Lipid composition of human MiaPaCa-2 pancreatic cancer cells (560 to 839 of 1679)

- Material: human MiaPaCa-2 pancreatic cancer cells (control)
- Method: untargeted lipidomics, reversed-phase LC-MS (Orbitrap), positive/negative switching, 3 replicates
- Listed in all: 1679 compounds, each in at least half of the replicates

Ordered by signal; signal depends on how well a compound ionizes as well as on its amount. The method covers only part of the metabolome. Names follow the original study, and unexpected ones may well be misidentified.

TG O-16:0_18:1_22:2; DG 26:1_16:0; PC 29:0COOCH3; Hex2Cer 18:1;O2/23:0; TG 16:0_22:3_22:6; PC 34:5; PE P-16:0_20:3; PC 44:5; PC 39:3; Cer 42:2;O2; MG 20:4; PC 17:1_16:1; TG 26:1_18:1_18:3; PC 44:9; MG 34:1; PC 32:3; Hex2Cer 18:2;O2/24:1.
PC O-36:6; TG O-20:1_18:1_20:1; PI 16:0_16:1; TG 16:1_16:1_20:4; TG 30:1_16:0_18:1; DG 18:1_24:1; PC 36:6; PE 20:4_22:6; HexCer 18:0;O3/23:0; Cer 18:0;O3/20:0; DG 16:0_20:4; LPE O-18:0; DG 20:1_18:1; PC 17:1_14:0; HexCer 18:0;O3/25:0; TG O-18:1_18:1_22:4; SM 42:0;O2.
PC 16:1_14:1; TG 15:0_16:0_24:0; TG O-60:2; HexCer 18:1;O2/24:2; PC O-16:1_20:4; Cer 34:1;O2; PE O-18:2_18:1; Cer 15:0;O2/26:2; TG 20:1_18:1_22:5; SM 40:0;O2; PC 34:1;O2; CE 26:0; PC 18:0_20:4; LPE 22:4; TG 16:0_17:1_22:5; PC 40:0; Hex2Cer 40:1;O2.
PC 18:2_22:6; PC 15:0_14:0; PC 44:4; CE 19:1; TG O-18:0_18:1_22:4; HexCer 44:4;O3; TG 18:0_18:0_18:1; PC 35:6; TG 18:1_20:2_22:5; SM 37:1;O3; PE 19:1_18:1; TG O-20:0_16:0_16:0; DG 14:0_14:0; Cer 18:1;O3/26:1 or Cer 18:2;O2/26:1; DG 18:0_20:0; LPE 18:1; PC 31:1COOCH3.
MePC O-34:3; TG 26:1_18:1_20:3; TG 26:1_18:1_20:2; PE O-16:0_16:0; PE O-16:0_22:3; TG 18:2;O2_14:0_14:0; PE O-16:1_16:1; PE 16:1_18:2; PS 38:3; PE 16:1_14:0; PE 24:0_20:4; Cer 18:1;O2/17:0; PC O-33:1; DG 16:0_24:1; LPE O-18:1; TG 19:1_18:1_20:1; PE P-16:0_16:0 or BisMePA O-16:2_16:0.
Cer 18:0;O3/17:0; TG 5:0;COOCH3_18:1_24:1; TG 57:4;O3; TG 18:1;O_16:0_16:0; TG 16:1_17:1_18:2; PC O-37:3; Cer 18:1;O2/14:0; HexCer 18:1;O2/25:1; PS 17:0_18:1; MG 34:0; PC O-14:1_20:4; PC 16:0_17:0; PC 41:3; PC 17:1_22:6; PE O-33:1; PC 18:1_22:1; TG O-16:0_16:0_22:6.
TG O-60:3; TG 17:1_18:2_18:2; LPE O-20:1; PS 18:0_20:2; DG 17:1_18:1; TG 20:1_18:1_22:4; PI 18:1_22:6; PC 44:10; PC O-34:4; MG 38:1; PI 16:0_16:0; Cer 18:0;O2/18:0; Hex2Cer 18:1;O2/25:1; TG 18:1;O2_18:1_18:1; PC 22:4_13:0; PE 20:1_22:6; PE P-20:0_20:4.
PE O-38:2; MG 22:5; PC O-29:0; PS 18:1_18:2; DG O-36:1; PC 18:0_22:6; PC O-18:0_22:4; MePC 41:1; Hex3Cer 18:1;O2/16:0; TG 14:0_15:0_16:1; PC 18:1_18:1; LPC 14:0; Cer 18:0;O2/22:0; PC 41:6; DG 16:0_17:0; Hex3Cer 18:1;O2/26:1; PC 17:1_18:2.
PC O-16:0_15:0; PA 16:0_18:1; Cer 18:0;O2/24:0; Cer 18:1;O3/22:0; Hex3Cer 34:1;O2; PE P-16:0_20:5; CmE 30:2; CmE 30:1; TG 28:0_16:0_16:0; HexCer 18:1;O2/18:0; dMePE 16:0_16:1; Cer 40:0;O2; DG 14:2; TG 19:1_16:0_22:5; PE O-18:1_16:1; PC 42:7; FAHFA 47:4.
TG 57:3;O3; TG 16:0_14:0_20:5; PC 43:2; TG O-16:0_14:0_16:0; DG 26:1_18:1; HexCer 17:0;O3/22:5; ZyE 33:0; Cer 40:1;O2; CAR 14:0; PC O-44:6; SE 25:1; dMePE 17:1_14:2; Cer 17:0;O3/22:0; Hex2Cer 18:1;O2/25:0; PC 32:0CHO; PG 16:0_16:1; Cer 17:0;O3/16:0.
PE O-18:0_17:1; HexCer 44:3;O3; DG 53:2 or TG O-16:0_18:1_19:1; PC O-14:1; PC O-36:4; DG 19:1; Cer 17:1;O2/16:0; Hex2Cer 18:1;O2/23:1; PS 16:0_16:0; SM 38:2;O2; TG 26:1_16:0_22:5; PC 16:0_22:1; PE P-16:1_20:4; PI 16:0_22:6; PS 16:0_22:4; DG O-36:3; PE O-37:2.
PS 18:1_20:4; PC O-18:1_22:6; MePC O-43:4; PC 41:2; TG 18:1_22:1_22:4; TG O-16:0_16:0_17:1; TG O-18:1_16:0_17:1; CE 16:1; PC O-14:1_16:1; PC 48:0; PC O-35:2; TG 5:0;COOCH3_18:0_24:0; TG 19:1_18:1_20:2; TG 16:0_16:0_23:1; PE O-16:1_20:5; PC O-16:0_24:1; CE 18:3.
PC 31:0COOCH3; DG 16:1_14:0; PG 17:1_16:0; CmE 24:2; PC 19:1_18:0; CE 24:0; PC 36:3;O2; PS 38:4 or PC 36:5;O2; HexCer 18:1;O2/23:1; TG 18:1;O2_16:0_16:0; DG 18:0_22:0; PC 26:1_16:0; PC O-40:3; PE O-40:4; HexCer 18:0;O3/23:1; PC O-39:4; PC 20:4_22:6.
LPC O-20:1; Hex2Cer 18:2;O2/16:0; PC O-18:1_22:5; TG O-60:1; PC 20:4_21:1; PC 44:8; PC 46:3; TG 18:1_22:5_22:5; PE 14:0_20:4; TG 14:0_15:0_16:0; TG 14:0_18:2_22:6; MePC 35:1; MePC 28:2; PC O-16:0_20:3; PE O-37:3; PE O-16:0_22:1; LPC O-18:0.
PC O-27:0; PC O-41:1; MePC O-43:3; TG 12:0_14:0_16:0; TG 57:2;O3; PI 18:0_22:6; PE 22:5_20:4; PC 38:2;O; TG 27:1_16:0_18:0; PE 22:5_18:2; DG O-40:5; PC 46:4; MG 18:2; PE 25:1_18:1; PC O-34:5; PE O-16:0_16:1; LPC 22:6.
PC 16:1_18:3; PE 16:1_22:6; Cer 18:1;O2/25:0; PE 17:0_20:4; PE P-18:1_16:1; PC O-35:0; LPE 24:0; TG O-60:4; LPC 26:1; PE O-32:1; DG 17:0_18:1; PC 45:2; SM 34:2;O3; SM 31:1;O2; TG 16:1_18:2_22:6; Hex2Cer 18:1;O2/14:0; DG 19:1_18:1.
DG 16:1_16:1; CmE 30:6; MePC O-34:0; HexCer 18:1;O2/24:0;O; CE 30:1; PG 16:0_14:0; PC 46:6; PS 19:1_18:0.